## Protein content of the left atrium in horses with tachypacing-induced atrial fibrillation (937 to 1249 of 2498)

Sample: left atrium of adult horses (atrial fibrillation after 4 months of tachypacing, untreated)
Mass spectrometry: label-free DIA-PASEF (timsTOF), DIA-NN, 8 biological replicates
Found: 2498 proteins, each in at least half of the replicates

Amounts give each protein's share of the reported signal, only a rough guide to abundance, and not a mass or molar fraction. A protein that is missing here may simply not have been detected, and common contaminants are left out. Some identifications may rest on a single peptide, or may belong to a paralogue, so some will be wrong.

FCSK: 100 ppm; BICC1: 100 ppm; PPIB: 100 ppm; NEBL: 100 ppm; AQP1: 100 ppm; PPM1F: 100 ppm; ISYNA1: 100 ppm; SCRN2: 100 ppm; RPL8: 100 ppm; MSRB3: 100 ppm; HNRNPA3: 100 ppm; BBOX1: 100 ppm; NT5E: 100 ppm; CLUH: 100 ppm; PRKACB: 100 ppm; ALCAM: 100 ppm; COPS8: 100 ppm; DOC2G: 100 ppm; RPL24: 100 ppm, seen in 7 of 8; DBT: 100 ppm; SERPINF1: 100 ppm; NCKAP5: 100 ppm, seen in 7 of 8; CNPY2: 100 ppm; GPX3: 100 ppm; RAG2: 100 ppm, seen in 7 of 8; SRSF1: 100 ppm; FUBP1: 100 ppm; DPP3: 100 ppm; EMILIN1: 100 ppm.
DYNC1I2: 100 ppm; CD5L: 100 ppm; ANXA11: 100 ppm; IMPDH2: 100 ppm; CAV1: 100 ppm; CEP104: 100 ppm; IAH1: 100 ppm; VPS25: 100 ppm; RPS15A: 100 ppm; HDDC3: 100 ppm; PDLIM4: 100 ppm; VCPIP1: 99 ppm; PPP1R3A: 99 ppm; PRPSAP1: 99 ppm; ACAD10: 99 ppm; AARS1: 99 ppm; PFDN4: 99 ppm; RHOC: 99 ppm; S100A8: 99 ppm; PSME1: 99 ppm; SH3GLB1: 99 ppm; ATP6V1B2: 98 ppm; OXSM: 98 ppm; RPS27A: 98 ppm; MCAM: 98 ppm; PANK4: 97 ppm, seen in 7 of 8; RHOB: 97 ppm, seen in 5 of 8; LASP1: 97 ppm; PPP1R37: 97 ppm.
RBP4: 97 ppm; ADSS2: 97 ppm; MAPK14: 97 ppm; ACTN4: 96 ppm; BPGM: 96 ppm; HSCB: 95 ppm; THBS4: 95 ppm; SUGT1: 95 ppm; PCBD2: 95 ppm; PALMD: 94 ppm; CACNA2D1: 94 ppm; ABI3BP: 94 ppm; CNN3: 94 ppm; TCAP: 94 ppm; PDAP1: 94 ppm; TTR: 94 ppm; TSNAX: 93 ppm; PDE1C: 93 ppm; FMOD: 93 ppm; LOC100146833 (aldehyde oxidase): 93 ppm, seen in 7 of 8; EHD4: 93 ppm; EXOG: 93 ppm; DDOST: 92 ppm; ATP6V1A: 92 ppm; MCCC2: 92 ppm; NUCB2: 91 ppm; HYI: 91 ppm; UBXN1: 91 ppm; COA7: 91 ppm.
RABGGTA: 90 ppm; NID2: 90 ppm; RPL10A: 90 ppm; STMN1: 90 ppm; VAT1: 90 ppm; PSMC2: 90 ppm; PPP1R13L: 90 ppm; GMDS: 90 ppm; PPP1R14C: 90 ppm, seen in 7 of 8; ABCB8: 90 ppm, seen in 7 of 8; MARCKS: 89 ppm, seen in 6 of 8; LSM3: 89 ppm; GRHPR: 89 ppm; LYRM4: 89 ppm; CGGBP1: 89 ppm, seen in 4 of 8; ACOT9: 89 ppm; COQ3: 89 ppm; DAG1: 89 ppm; SH3GLB2: 88 ppm; PPM1A: 88 ppm; HARS2: 88 ppm; APP: 88 ppm; ABCE1: 88 ppm; PNPT1: 88 ppm; MRPL50: 88 ppm; TNS1: 88 ppm; ILK: 88 ppm; MYOC: 87 ppm, seen in 6 of 8; PTPA: 87 ppm.
HNRNPUL1: 87 ppm; ALDH1A3: 87 ppm; PITRM1: 87 ppm, seen in 7 of 8; ABHD10: 87 ppm; DBNL: 87 ppm; DKK3: 87 ppm; OGDHL: 87 ppm; F12: 87 ppm; BCAM: 86 ppm; NARS1: 86 ppm; TACC2: 86 ppm; HSD17B4: 86 ppm; FLNB: 86 ppm; RHOT1: 86 ppm, seen in 7 of 8; CPOX: 86 ppm; ABHD14B: 85 ppm; ADISSP: 85 ppm; DDB1: 85 ppm; NME3: 85 ppm; MFGE8: 85 ppm; RPS3: 85 ppm; MYH10: 84 ppm; RPL7: 84 ppm; G6PC1: 84 ppm; TPD52L2: 84 ppm; RPL10: 83 ppm, seen in 7 of 8; DDX17: 83 ppm; KHSRP: 83 ppm; FASN: 82 ppm.
RPS25: 82 ppm, seen in 7 of 8; PSMC4: 82 ppm; TK2: 82 ppm; NUDT16: 82 ppm; LAMB1: 82 ppm; COPS5: 82 ppm; RPS11: 82 ppm; PITPNB: 82 ppm, seen in 7 of 8; MPZ: 82 ppm; NDUFAF7: 81 ppm; PTER: 81 ppm; PSMC1: 81 ppm; NAGA: 81 ppm; ACE: 81 ppm; PAOX: 81 ppm, seen in 7 of 8; PMM2: 81 ppm; ACSF3: 81 ppm; PSMC5: 81 ppm; CYB5R3: 81 ppm, seen in 7 of 8; ASPH: 81 ppm; RPS15: 81 ppm, seen in 7 of 8; ATP1A2: 80 ppm; PKIG: 80 ppm; C1QBP: 80 ppm; SERPINH1: 80 ppm; MYOM3: 80 ppm; REEP5: 80 ppm; GPR155: 80 ppm, seen in 7 of 8; AOX1: 80 ppm, seen in 7 of 8.
BLVRA: 80 ppm; MYH7: 80 ppm, seen in 7 of 8; HMGB2: 80 ppm; CNP: 79 ppm; MTCH2: 79 ppm, seen in 7 of 8; AP2S1: 79 ppm; HMGCL: 79 ppm; TIMM44: 79 ppm, seen in 7 of 8; LARS1: 79 ppm, seen in 7 of 8; CAPRIN1: 79 ppm; SERPING1: 79 ppm; RPL14: 79 ppm; MANF: 79 ppm; IDE: 78 ppm; TARS3: 78 ppm, seen in 7 of 8; SSB: 78 ppm; RYR2: 78 ppm; BGN: 78 ppm; DDO: 77 ppm; CPB2: 77 ppm; HNRNPR: 77 ppm; TUBB2B: 77 ppm; VNN1: 77 ppm, seen in 7 of 8; CTH: 77 ppm; RPL7A: 77 ppm; CTTN: 77 ppm; LGALSL: 76 ppm; BCS1L: 76 ppm, seen in 7 of 8; DNAJB4: 76 ppm.
MYDGF: 76 ppm; HNRNPM: 76 ppm; MYL2: 76 ppm; RCN3: 76 ppm; AK4: 76 ppm; PHKG1: 76 ppm; EPHX1: 76 ppm; TIMM50: 75 ppm; TIMM10: 75 ppm; HSPH1: 75 ppm; NLN: 75 ppm, seen in 7 of 8; RPS2: 75 ppm; MYLK3: 75 ppm, seen in 7 of 8; LTF: 75 ppm, seen in 7 of 8; MYPN: 74 ppm; SMPDL3B: 74 ppm, seen in 7 of 8; GAMT: 74 ppm; TBCB: 74 ppm; ITIH3: 74 ppm; PLCB1: 74 ppm; ACTR2: 74 ppm; UGGT1: 74 ppm, seen in 7 of 8; CD74: 74 ppm, seen in 7 of 8; CAVIN3: 74 ppm; FDXR: 74 ppm; PSPH: 74 ppm; VASP: 74 ppm; MRPS18B: 74 ppm; NT5DC1: 74 ppm.
NDUFA3: 74 ppm, seen in 7 of 8; MTPN: 73 ppm; SETD7: 73 ppm; CAV2: 73 ppm; SCP2: 73 ppm; ILKAP: 73 ppm; CHMP4B: 73 ppm; PRKDC: 73 ppm, seen in 6 of 8; DNAJC11: 72 ppm, seen in 7 of 8; LOC100052533 (PrdX deacylase domain-containing protein 1): 72 ppm; SUMO1: 72 ppm; FDX1: 72 ppm; LRPAP1: 72 ppm; EIF3A: 72 ppm; PPIL1: 72 ppm; DHDH: 72 ppm; COL14A1: 71 ppm; SCPEP1: 71 ppm, seen in 7 of 8; RPS10: 71 ppm; DYSF: 71 ppm; RUVBL1: 71 ppm; CHGB: 71 ppm; DCTN1: 71 ppm; MAP1A: 71 ppm; POSTN: 71 ppm; CHID1: 71 ppm; SH3KBP1: 71 ppm; SURF4: 71 ppm, seen in 7 of 8; MAGIX: 71 ppm.
RDX: 70 ppm; EPB41: 70 ppm; CIAPIN1: 70 ppm; GSS: 70 ppm; GPHN: 70 ppm; CYBRD1: 70 ppm, seen in 6 of 8; GMPS: 70 ppm; SERPIND1: 70 ppm; ANK2: 69 ppm; PDCL3: 69 ppm, seen in 7 of 8; ARCN1: 69 ppm; RPL3L: 69 ppm, seen in 7 of 8; NPC2: 69 ppm, seen in 7 of 8; PACS1: 69 ppm; EIF4A3: 69 ppm, seen in 7 of 8; CRK: 69 ppm; DHTKD1: 69 ppm; AMACR: 69 ppm; GLRX3: 68 ppm; SNTA1: 68 ppm; MICOS13: 68 ppm, seen in 7 of 8; LCLAT1: 68 ppm, seen in 7 of 8; SYNPO2: 68 ppm; COX6A1: 68 ppm, seen in 7 of 8; MRPL12: 68 ppm; ENOPH1: 68 ppm; RPL4: 68 ppm; RNH1: 68 ppm; MAVS: 68 ppm.
ALAD: 67 ppm; MAN2B1: 67 ppm; NACA: 67 ppm; COL6A6: 67 ppm; RPL27A: 67 ppm, seen in 7 of 8; MAP1LC3B: 67 ppm; PLCD1: 67 ppm; OPTN: 67 ppm; MT-ND1: 67 ppm, seen in 6 of 8; FXR2: 66 ppm; PPL: 66 ppm; PRKACA: 66 ppm; PPP2R2A: 66 ppm; EIF3C: 66 ppm; SORD: 66 ppm; USP14: 66 ppm; GATB: 65 ppm; EIF6: 65 ppm; RENBP: 65 ppm; LYPLA1: 65 ppm; TAX1BP3: 64 ppm; QNG1: 64 ppm; RBX1: 64 ppm.